== Zea mays Proteasome subunit beta (LOC100286342) ==

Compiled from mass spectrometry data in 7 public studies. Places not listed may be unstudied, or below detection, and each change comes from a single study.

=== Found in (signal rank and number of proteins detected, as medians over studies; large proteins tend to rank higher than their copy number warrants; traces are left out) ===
root (Zea mays with Herbaspirillum seropedicae) | no. 230 of 1000 (1 study)
root | no. 530 of 2200 (3 studies, 450 to 600)
leaf | no. 480 of 1600 (2 studies, 200 to 760)

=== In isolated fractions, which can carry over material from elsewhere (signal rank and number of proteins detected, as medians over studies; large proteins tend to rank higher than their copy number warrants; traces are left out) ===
root, soluble fraction | no. 260 of 1100 (1 study)